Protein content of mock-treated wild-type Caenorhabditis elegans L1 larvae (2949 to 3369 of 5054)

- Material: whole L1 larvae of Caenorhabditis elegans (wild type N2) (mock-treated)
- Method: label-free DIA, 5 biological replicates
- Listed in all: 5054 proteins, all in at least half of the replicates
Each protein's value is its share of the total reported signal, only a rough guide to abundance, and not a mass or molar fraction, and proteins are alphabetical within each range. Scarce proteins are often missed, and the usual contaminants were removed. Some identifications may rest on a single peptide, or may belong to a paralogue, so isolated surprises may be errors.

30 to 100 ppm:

| gene name | protein name |
| --- | --- |
| C53D5.5 | Gamma-glutamyltranspeptidase 1 |
| CELE_F38B6.4 | Trifunctional purine biosynthetic protein adenosine-3 |
| CELE_H24G06.1 | WD_REPEATS_REGION domain-containing protein |
| CELE_K07C5.9 | Neuropeptide-Like Protein |
| CELE_K07E3.1 | Bromo domain-containing protein |
| CELE_K09G1.1 | MARVEL domain-containing protein |
| CELE_T27D12.1 | Major facilitator superfamily (MFS) profile domain-containing protein |
| CELE_W02D9.2 | Protein YIPF |
| CELE_Y105E8A.20 | Methionine--tRNA ligase, mitochondrial |
| CELE_ZC477.3 | Coiled-coil domain-containing protein 51 |
| rab-21 | RAB family |
| tag-65 | SR-related CTD associated factor 6 |

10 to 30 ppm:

| gene | protein |
| --- | --- |
| aap-1 | Phosphoinositide 3-kinase adapter subunit |
| aat-1 | Amino Acid Transporter |
| acbp-5 | Acyl-Coenzyme A Binding Protein |
| acl-3 | ACyLtransferase-like |
| acl-9 | ACyLtransferase-like |
| acs-21 | Fatty Acid CoA Synthetase family |
| acy-1 | Adenylyl CYclase |
| adt-2 | A disintegrin and metalloproteinase with thrombospondin motifs adt-2 |
| amx-2 | AMine oXidase family |
| aph-2 | Nicastrin |
| ari-1.1 | E3 ubiquitin-protein ligase ari-1.1 |
| arid-1 | AT-rich interactive domain-containing protein arid-1 |
| B0001.8 | SET domain-containing protein |
| B0024.10 | TUG ubiquitin-like domain-containing protein |
| B0432.10 | Lant_dehydr_C domain-containing protein |
| B0432.14 | Transposase |
| B0432.7 | CIP2A N-terminal domain-containing protein |
| bcs-1 | BCS1 (Mitochondrial chaperone) homolog |
| bgal-1 | Beta-galactosidase |
| blos-2 | Biogenesis of lysosome-related organelles complex 1 subunit 2 |
| bmk-1 | Kinesin-like protein |
| bmy-1 | Boca/MESD chaperone for YWTD beta-propeller-EGF |
| bus-18 | Lysophosphatidylinositol acyltransferase 10 |
| C01H6.4 | Flavin-containing monooxygenase |
| C05D12.3 | EGF-like domain-containing protein |
| C06A6.2 | MADF domain-containing protein |
| C10G8.8 | HABP4_PAI-RBP1 domain-containing protein |
| C13B7.6 | Uncharacterized protein |
| C13F10.7 | CCHC-type domain-containing protein |
| C14B1.8 | FGFR1 oncogene partner 2 homolog |
| C14C6.5 | ShKT domain-containing protein |
| C15C6.3 | YTH domain-containing protein |
| C16D2.2 | Neuropeptide-Like Protein |
| C16H3.3 | INCENP_ARK-bind domain-containing protein |
| C17D12.3 | PAW domain-containing protein |
| C17E4.6 | Vacuolar protein sorting-associated protein 72 homolog |
| C17H12.2 | Mab-21 domain-containing protein |
| C18B12.6 | Endoplasmic reticulum-Golgi intermediate compartment protein 2 |
| C23H5.8 | Reelin domain-containing protein |
| C24B5.4 | DUF1907 domain-containing protein |
| C25A11.2 | BTB domain-containing protein |
| C25G6.3 | AMP-dependent synthetase/ligase domain-containing protein |
| C25H3.3 | Acyl-coenzyme A thioesterase 13 |
| C26B9.3 | Uncharacterized protein |
| C27D6.12 | Secreted protein |
| C27H6.9 | Mitochondrial genome maintenance exonuclease 1 |
| C30B5.4 | RRM domain-containing protein |
| C30H6.9 | Altered inheritance of mitochondria protein 36, mitochondrial |
| C34B2.5 | TPR_REGION domain-containing protein |
| C34C12.2 | Fibronectin type-III domain-containing protein |
| C39B5.14 | Fungal lipase-type domain-containing protein |
| C39E9.11 | Proline-rich protein PRCC |
| C39E9.12 | SAP domain-containing protein |
| C44H4.4 | Chorein N-terminal domain-containing protein |
| C45B11.6 | Epoxide hydrolase |
| C46E1.3 | IRG-type G domain-containing protein |
| C46H11.2 | Flavin-containing monooxygenase |
| C47E12.2 | ADP/ATP translocase |
| C49A1.10 | MARVEL domain-containing protein |
| C49A9.6 | MATH (Meprin-associated Traf homology) domain containing |
| C53B4.4 | PDZ Domain containing |
| C54G4.7 | AB hydrolase-1 domain-containing protein |
| C55A6.12 | THAP4-like heme-binding beta-barrel domain-containing protein |
| calu-2 | CALUmenin (Calcium-binding protein) homolog |
| catp-5 | Cation-transporting ATPase catp-5 |
| ccb-1 | Calcium Channel, Beta subunit |
| cdr-7 | CaDmium Responsive |
| ced-5 | CED-5 |
| cel-1 | mRNA-capping enzyme |
| CELE_D1037.1 | Protein SON |
| CELE_D2023.6 | ABC1 atypical kinase-like domain-containing protein |
| CELE_D2045.8 | BTB domain-containing protein |
| CELE_D2096.9 | Neuropeptide-Like Protein |
| CELE_E04F6.6 | Secreted protein |
| CELE_F02H6.2 | DUF4200 domain-containing protein |
| CELE_F07F6.8 | Apolipoprotein L3-like |
| CELE_F08D12.7 | T20D4.11-like domain-containing protein |
| CELE_F09B9.5 | SCP domain-containing protein |
| CELE_F10D7.5 | RING-type E3 ubiquitin transferase |
| CELE_F10E9.11 | rRNA-processing protein FYV7 |
| CELE_F10G8.9 | beta-ketoacyl-[acyl-carrier-protein] synthase I |
| CELE_F13B12.6 | SH2 domain-containing protein |
| CELE_F13D11.3 | Protein-tyrosine-phosphatase |
| CELE_F13E9.1 | PX domain-containing protein |
| CELE_F13G3.7 | SLC (SoLute Carrier) homolog |
| CELE_F13H8.1 | Enhancer of polycomb-like protein |
| CELE_F13H8.11 | Lipase_GDSL domain-containing protein |
| CELE_F15A4.6 | ShKT domain-containing protein |
| CELE_F17A9.5 | NADH:flavin oxidoreductase/NADH oxidase N-terminal domain-containing protein |
| CELE_F17C8.3 | F-box domain-containing protein |
| CELE_F18E9.1 | ELM2 domain-containing protein |
| CELE_F19C7.2 | Serine protease K12H4.7 |
| CELE_F19F10.12 | Beta-Casp domain-containing protein |
| CELE_F22G12.4 | ANK_REP_REGION domain-containing protein |
| CELE_F22G12.5 | PH domain-containing protein |
| CELE_F23F1.10 | Reverse transcriptase domain-containing protein |
| CELE_F25H2.6 | Ceramide transfer protein |
| CELE_F25H5.10 | Uncharacterized protein |
| CELE_F26F4.12 | ANK_REP_REGION domain-containing protein |
| CELE_F26G1.5 | Domain of unknown function DB domain-containing protein |
| CELE_F28H1.4 | MARVEL domain-containing protein |
| CELE_F29B9.1 | Protein-lysine N-methyltransferase CELE_F29B9.1 |
| CELE_F29B9.5 | Thioredoxin domain-containing protein |
| CELE_F30A10.9 | PIN domain-containing protein |
| CELE_F32D8.4 | PIH1 N-terminal domain-containing protein |
| CELE_F33G12.7 | Uncharacterized protein |
| CELE_F35E12.10 | CUB-like domain-containing protein |
| CELE_F36D3.1 | AUDH_Cupin domain-containing protein |
| CELE_F36F2.1 | Actin-binding Rho-activating protein |
| CELE_F38H4.3 | BMERB domain-containing protein |
| CELE_F42A10.9 | Gamma-glutamylcyclotransferase family protein |
| CELE_F43G6.17 | Histone deacetylase domain-containing protein |
| CELE_F44E2.10 | Malectin domain-containing protein |
| CELE_F45F2.10 | ANK_REP_REGION domain-containing protein |
| CELE_F46B6.6 | Tr-type G domain-containing protein |
| CELE_F47B7.2 | Sulfhydryl oxidase |
| CELE_F47G3.4 | TIL domain-containing protein |
| CELE_F48A11.4 | F-box associated domain-containing protein |
| CELE_F49C12.7 | CHK kinase-like domain-containing protein |
| CELE_F49E8.7 | BACK domain-containing protein |
| CELE_F53A2.3 | Phosphoprotein |
| CELE_F53B3.3 | CLASP_N domain-containing protein |
| CELE_F54D8.6 | C2H2-type domain-containing protein |
| CELE_F55A11.6 | GST C-terminal domain-containing protein |
| CELE_F56A8.9 | CAB39 protein |
| CELE_F56C9.7 | DUF19 domain-containing protein |
| CELE_F56G4.6 | Rod_C domain-containing protein |
| CELE_F57B7.2 | SCP domain-containing protein |
| CELE_F58H1.7 | Prohormone-4 |
| CELE_F59F3.6 | Potassium channel tetramerisation-type BTB domain-containing protein |
| CELE_K02C4.5 | FCH domain-containing protein |
| CELE_K02D10.1 | Glycerol-3-phosphate phosphatase |
| CELE_K02F6.7 | Tudor domain-containing protein |
| CELE_K08B12.3 | Haloacid dehalogenase-like hydrolase domain-containing protein 2 |
| CELE_M03C11.3 | PH domain-containing protein |
| CELE_M153.4 | C2HC/C3H-type domain-containing protein |
| CELE_M28.8 | Protein tweety homolog |
| CELE_M7.8 | aralkylamine N-acetyltransferase |
| CELE_R02D3.3 | BSD domain-containing protein |
| CELE_R02D3.7 | C2H2-type domain-containing protein |
| CELE_R05H10.3 | Dot/Icm T4SS effector |
| CELE_R07E5.4 | Gamma interferon inducible lysosomal thiol reductase |
| CELE_R08D7.4 | Complex 1 LYR protein domain-containing protein |
| CELE_R08E3.2 | Uncharacterized protein |
| CELE_R13A5.9 | Major facilitator superfamily associated domain-containing protein |
| CELE_R144.11 | DUF5683 domain-containing protein |
| CELE_R74.8 | RING-type domain-containing protein |
| CELE_T01E8.8 | BPTI/Kunitz inhibitor domain-containing protein |
| CELE_T01G1.4 | Ditrans,polycis-polyprenyl diphosphate synthase ((2E,6E)-farnesyl diphosphate specific) |
| CELE_T05C1.2 | Protease III |
| CELE_T05H4.4 | NADH-cytochrome b5 reductase |
| CELE_T06D8.3 | Phosphatidic acid phosphatase type 2/haloperoxidase domain-containing protein |
| CELE_T06E4.12 | Intrinsically Disordered Protein, class C |
| CELE_T06F4.1 | Uncharacterized protein |
| CELE_T07E3.3 | DSBA-like thioredoxin domain-containing protein |
| CELE_T07H6.1 | Carboxylesterase type B domain-containing protein |
| CELE_T08A11.1 | DEP domain-containing protein |
| CELE_T09F3.5 | RNase H type-1 domain-containing protein |
| CELE_T12B3.4 | MOB kinase activator-like 3 |
| CELE_T13H5.1 | Protein-tyrosine-phosphatase |
| CELE_T16G1.4 | CHK kinase-like domain-containing protein |
| CELE_T19A6.1 | PQ-loop repeat-containing protein 1 |
| CELE_T19B4.5 | Uncharacterized protein |
| CELE_T23B12.11 | TransThyretin-Related family domain |
| CELE_T24B8.2 | Charged multivesicular body protein 7 |
| CELE_T24B8.4 | WH2 domain-containing protein |
| CELE_T28B4.1 | F-box domain-containing protein |
| CELE_T28C6.8 | Membrane protein BRI3 |
| CELE_W03A5.6 | Protein kinase domain-containing protein |
| CELE_W06B4.2 | N-acetyl-D-glucosamine kinase |
| CELE_W06H8.2 | NADH:flavin oxidoreductase/NADH oxidase N-terminal domain-containing protein |
| CELE_W09C5.7 | SAC domain-containing protein |
| CELE_W09D6.5 | Uncharacterized protein |
| CELE_Y105C5B.5 | DUF4440 domain-containing protein |
| CELE_Y105E8A.14 | E3 ubiquitin-protein ligase |
| CELE_Y105E8B.6 | BZIP domain-containing protein |
| CELE_Y116A8C.13 | DNA repair and recombination protein RAD54-like |
| CELE_Y32B12B.2 | F-box domain-containing protein |
| CELE_Y32F6A.4 | Amino acid transporter transmembrane domain-containing protein |
| CELE_Y34B4A.4 | Rap guanine nucleotide exchange factor 1 |
| CELE_Y37A1B.7 | Apple domain-containing protein |
| CELE_Y37D8A.25 | PH domain-containing protein |
| CELE_Y37E11AL.6 | GPS domain-containing protein |
| CELE_Y39A1A.22 | Xenotropic and polytropic retrovirus receptor 1 homolog |
| CELE_Y39B6A.37 | Structural protein |
| CELE_Y43F4B.10 | Nucleus |
| CELE_Y45F3A.9 | rRNA methyltransferase 1, mitochondrial |
| CELE_Y45G5AM.3 | FBA_2 domain-containing protein |
| CELE_Y47D3A.29 | DNA polymerase |
| CELE_Y47G6A.19 | Zinc carboxypeptidase A 1 |
| CELE_Y47G6A.5 | Tyrosine-protein kinase |
| CELE_Y49E10.21 | RAD50-interacting protein 1 |
| CELE_Y50D4B.4 | PAW domain-containing protein |
| CELE_Y50D7A.11 | Uncharacterized protein |
| CELE_Y51A2D.7 | Integrator complex subunit 5 |
| CELE_Y51H7C.7 | Nuclear nucleic acid-binding protein C1D |
| CELE_Y53F4B.23 | Neuropeptide-Like Protein |
| CELE_Y53G8AM.8 | Uncharacterized protein |
| CELE_Y53H1B.2 | Slit-like 3 protein |
| CELE_Y54E10BR.2 | ADP-ribosylation factor-related protein 1 |
| CELE_Y54E5B.2 | WD_REPEATS_REGION domain-containing protein |
| CELE_Y54F10AR.2 | Mitochondrial genome maintenance exonuclease 1 |
| CELE_Y54G11A.1 | PKD_channel domain-containing protein |
| CELE_Y55F3AR.1 | Cytochrome OXidase assembly protein |
| CELE_Y60A3A.21 | Conserved secreted protein |
| CELE_Y65B4A.1 | 17S U2 SnRNP complex component HTATSF1 |
| CELE_Y66D12A.10 | MITD1 C-terminal phospholipase D-like domain-containing protein |
| CELE_Y67D8A.2 | Phosphorylase b kinase regulatory subunit |
| CELE_Y69H2.3 | TIL domain-containing protein |
| CELE_Y6B3B.9 | C2H2-type domain-containing protein |
| CELE_Y71F9AL.12 | Increased recombination centers protein 6 |
| CELE_Y71H2AM.9 | Proton-coupled zinc antiporter SLC30A9, mitochondrial |
| CELE_Y75B8A.25 | RanBD1 domain-containing protein |
| CELE_Y75B8A.8 | ARC105/Med15 mediator subunit C-terminal domain-containing protein |
| CELE_Y76A2B.5 | Methylmalonic aciduria and homocystinuria type D homolog, mitochondrial |
| CELE_Y79H2A.3 | C2H2-type domain-containing protein |
| CELE_Y80D3A.9 | DUF833-domain-containing protein |
| CELE_Y92H12A.2 | E3 ubiquitin-protein ligase |
| CELE_Y94H6A.7 | Low molecular weight phosphotyrosine protein phosphatase |
| CELE_Y95B8A.12 | Pleckstrin homology domain-containing family G member 7 |
| CELE_ZC376.3 | Carboxylesterase type B domain-containing protein |
| CELE_ZC376.6 | INTegrator complex Subunit homolog |
| CELE_ZK1058.5 | tRNA N(3)-methylcytidine methyltransferase |
| CELE_ZK84.1 | Flocculation protein FLO11 |
| CELE_ZK856.5 | Metallophos domain-containing protein |
| CELE_ZK863.8 | UPAR/Ly6 domain-containing protein |
| cept-2 | Choline/EthanolaminePhosphoTransferase |
| chn-1 | C-term of Hsp70-iNteracting protein (CHIP family) |
| cht-4 | CHiTinase |
| clec-41 | C-type LECtin |
| clec-48 | C-type LECtin |
| clec-52 | C-type LECtin |
| clec-67 | C-type LECtin |
| clr-1 | Receptor-type tyrosine-protein phosphatase |
| cnt-2 | Arf-GAP with ANK repeat and PH domain-containing protein cnt-2 |
| cogc-3 | Conserved Oligomeric Golgi (COG) Component |
| cpin-1 | CyPIN (Guanine aminohydrolase) homolog |
| cpna-3 | CoPiNe domain protein, Atypical |
| crml-1 | CARMIL (Capping, ARp2/3, Myosin I Linker protein) homolog |
| cyp-33c7 | CYtochrome P450 family |
| cyp-33e1 | CYtochrome P450 family |
| cyp-33e2 | CYtochrome P450 family |
| cyp-35c1 | CYtochrome P450 family |
| dcap-2 | m7GpppN-mRNA hydrolase dcap-2 |
| ddo-1 | D-aspartate oxidase 1 |
| dhhc-6 | Palmitoyltransferase |
| dhhc-8 | Palmitoyltransferase |
| dhs-15 | DeHydrogenases, Short chain |
| dhs-4 | DeHydrogenases, Short chain |
| dic-1 | DICE1 (Deleted In Cancer) homolog |
| dmd-6 | DM (Doublesex/MAB-3) Domain family |
| dnj-18 | DNaJ domain (Prokaryotic heat shock protein) |
| dve-1 | Homeobox protein dve-1 |
| ech-3 | Enoyl-CoA Hydratase |
| egl-27 | Egg-laying defective protein 27 |
| emc-3 | ER membrane protein complex subunit 3 |
| epc-1 | Enhancer of PolyComb-like |
| erv-46 | Yeast ERV (ER to Golgi transport Vesicle protein) homolog |
| exc-5 | Putative GDP-GTP exchange factor |
| exoc-7 | EXOCyst component |
| faah-2 | Fatty Acid Amide Hydrolase homolog |
| faah-6 | Fatty Acid Amide Hydrolase homolog |
| fath-1 | Fatty acid 2-hydroxylase |
| fbxa-54 | F-box A protein |
| fcho-1 | FCH domain Only (FCH stands for Fes/CIP4 homology domain) |
| fil-1 | Fasting Induced Lipase |
| flp-12 | FMRF-Like Peptide |
| flp-34 | FMRF-Like Peptide |
| fmo-3 | Flavin-containing monooxygenase |
| fre-1 | NADPH-dependent diflavin oxidoreductase 1 |
| fusm-2 | Mitochondrial elongation factor G2 |
| gei-1 | GEX Interacting protein |
| gfi-2 | GEI-4 (Four) Interacting protein |
| glb-24 | GLoBin related |
| gpx-6 | Glutathione peroxidase |
| gpx-7 | Glutathione peroxidase |
| gst-31 | Glutathione S-Transferase |
| hda-5 | Histone deacetylase |
| him-17 | High Incidence of Males (Increased X chromosome loss) |
| hint-3 | HIstidiNe Triad nucleotide-binding protein |
| hpo-10 | SAC3/GANP/THP3 conserved domain-containing protein |
| hpo-12 | Mitochondrial thiamine pyrophosphate carrier |
| hpo-35 | PB1 domain-containing protein |
| hpo-6 | CUB_2 domain-containing protein |
| hsp-16.2/hsp-16.1 | Heat shock protein hsp-16.2 |
| hum-8 | Heavy chain, Unconventional Myosin |
| imp-3 | IntraMembrane Protease (IMPAS) family |
| impk-1 | Kinase |
| jhdm-1 | JmjC domain-containing histone demethylation protein 1 |
| jun-1 | Transcription factor jun-1 |
| kin-4 | Protein KINase |
| lact-4 | Beta-LACTamase domain containing |
| ldb-1 | LIM domain-binding protein 1 |
| lgl-1 | LGL-1 |
| lig-4 | DNA ligase IV |
| lin-54 | Protein lin-54 |
| lin-7 | Protein lin-7 homolog |
| lipl-7 | Lipase |
| lmd-1 | LysM Domain (Peptidoglycan binding) protein |
| lnp-1 | Endoplasmic reticulum junction formation protein lunapark-1 |
| lron-2 | ELRR (Extracellular Leucine-Rich Repeat) ONly |
| lron-8 | ELRR (Extracellular Leucine-Rich Repeat) ONly |
| madf-11 | MADF domain transcription factor |
| mans-3 | alpha-1,2-Mannosidase |
| math-20 | MATH (Meprin-associated Traf homology) domain containing |
| mdt-18 | Mediator of RNA polymerase II transcription subunit 18 |
| metl-2 | MEthylTransferase Like |
| mff-2 | Mitochondrial Fission Factor |
| mics-1 | Mitochondrial scaffolding protein 1 |
| mrp-3 | Uncharacterized protein |
| mrps-12 | Mitochondrial Ribosomal Protein, Small |
| mys-2 | Histone acetyltransferase |
| nep-21 | Neprilysin-21 |
| nhr-45 | Nuclear Hormone Receptor family |
| nlp-52 | Neuropeptide-Like Protein |
| npp-25 | Transmembrane protein 33 homolog |
| nstp-5 | Nucleotide Sugar TransPorter family |
| osm-10 | Major sperm protein |
| osm-7 | Uncharacterized protein |
| pars-2 | Prolyl Amino-acyl tRNA Synthetase |
| pde-12 | PhosphoDiEsterase |
| pde-3 | Probable 3',5'-cyclic phosphodiesterase pde-3 |
| pgp-10 | P-GlycoProtein related |
| pgp-8 | P-GlycoProtein related |
| phf-30 | PHd Finger family |
| pho-4 | Intestinal acid PHOsphatase |
| pkg-2 | Protein Kinase, cGMP-dependent |
| pmp-4 | Peroxisomal Membrane Protein related |
| pnk-1 | PaNtothenate Kinase |
| pqn-53 | Prion-like-(Q/N-rich)-domain-bearing protein |
| pqn-60 | Prion-like-(Q/N-rich)-domain-bearing protein |
| pqn-63 | Prion-like-(Q/N-rich)-domain-bearing protein |
| pqn-83 | Prion-like-(Q/N-rich)-domain-bearing protein |
| pri-1 | DNA primase small subunit |
| ptb-1 | PTB (HnRNP) homolog |
| ptp-3 | Tyrosine-protein phosphatase Lar-like |
| ptr-24 | PaTched Related family |
| rabx-5 | RAB eXchange factor |
| rbc-2 | RaBConnectin related |
| rbm-5 | RNA Binding Motif protein homolog |
| rep-1 | Rab proteins geranylgeranyltransferase component A 1 |
| rga-6 | Rho GTPase Activating protein |
| rimb-1 | RIM Binding protein |
| rme-4 | Receptor Mediated Endocytosis |
| romo-1 | (Reactive Oxygen species MOdulator) homolog |
| rpl-29 | 60S ribosomal protein L29 |
| rrc-1 | GTPase-activating protein rrc-1 |
| rsd-6 | Tudor domain-containing protein |
| sand-1 | SAND endocytosis protein family |
| sao-1 | Suppressor of aph-1 |
| scav-4 | SCAVenger receptor (CD36 family) related |
| sdn-1 | Probable syndecan |
| sdpn-1 | SynDaPiN (Synaptic dynamin binding protein) homolog |
| sel-13 | Suppressor/Enhancer of Lin-12 |
| set-10 | SET (Trithorax/polycomb) domain containing |
| sfxn-2 | Sideroflexin |
| sfxn-5 | Sideroflexin-5 |
| sgcb-1 | SarcoGlyCan Beta homolog |
| skr-20 | Skp1-related protein |
| slc-25a42 | SLC (SoLute Carrier) homolog |
| slc-36.5 | SLC (SoLute Carrier) homolog |
| smg-8 | Nonsense-mediated mRNA decay factor SMG8 |
| somi-1 | Zinc finger protein somi-1 |
| spat-3 | E3 ubiquitin-protein ligase RING2 homolog spat-3 |
| spe-48 | UBA domain-containing protein |
| sql-1 | Suppressor of gpa-3QL dye-filling defect |
| srf-3 | UDP-galactose/UDP-N-acetylglucosamine transporter srf-3 |
| srp-2 | Serpin domain-containing protein |
| stau-1 | STAUfen (DsRNA binding protein) homolog |
| sulp-8 | SULfate Permease family |
| syx-16 | t-SNARE coiled-coil homology domain-containing protein |
| szy-20 | Suppressor of zyg-1 protein 20 |
| T07F12.1 | Steroid-phosphate phosphatase |
| taf-4 | Transcription initiation factor TFIID subunit 4 |
| taf-5 | Transcription initiation factor TFIID subunit 5 |
| tag-179 | Dol-P-Glc:Glc(2)Man(9)GlcNAc(2)-PP-Dol alpha-1,2-glucosyltransferase |
| tag-196 | Cathepsin F |
| tag-257 | Protein kinase domain-containing protein |
| tag-281 | Uncharacterized protein |
| tag-304 | CTLH domain-containing protein |
| tag-53 | Putative protein tag-53 |
| tbc-11 | Rab GTPase-activating protein tbc-11 |
| tbcc-1 | TuBulin folding Cofactor C homolog |
| tra-4 | Zinc finger protein tra-4 |
| trpp-5 | TRansport Protein Particle |
| ttr-36 | TransThyretin-Related family domain |
| ucp-4 | UnCoupling Protein (Mitochondrial substrate carrier) |
| ugt-17 | UDP-GlucuronosylTransferase |
| ugt-29 | UDP-GlucuronosylTransferase |
| ugt-54 | UDP-GlucuronosylTransferase |
| unc-59 | Septin |
| usp-3 | Ubiquitinyl hydrolase 1 |
| usp-48 | Ubiquitin carboxyl-terminal hydrolase usp-48 |
| utx-1 | UTX (Ubiquitously transcribed TPR on X) homolog |
| valv-1 | Cysteine-rich protein 1 |
| vav-1 | Protein vav-1 |
| vnut-1 | Vesicular NUcleotide Transporte |
| vps-15 | Related to yeast Vacuolar Protein Sorting factor |
| vps-39 | Vacuolar protein sorting-associated protein 39 homolog |
| vps-45 | Related to yeast Vacuolar Protein Sorting factor |
| vps-51 | Vacuolar protein sorting-associated protein 51 homolog |
| vti-1 | VTI (Vesicle Transport through t-SNARE Interaction) homolog |
| wdr-20 | WD repeat-containing protein 20 homolog |
| wht-2 | WHiTe (Drosophila) related ABC transporter |
| xpb-1 | XPB (Xeroderma Pigmentosum complementation group B) related |
| zhit-1 | Zinc finger, HIT-type |
| zip-12 | BZIP transcription factor family |
| ztf-18 | Zinc finger putative Transcription Factor family |
| ztf-9 | Zinc finger putative Transcription Factor family |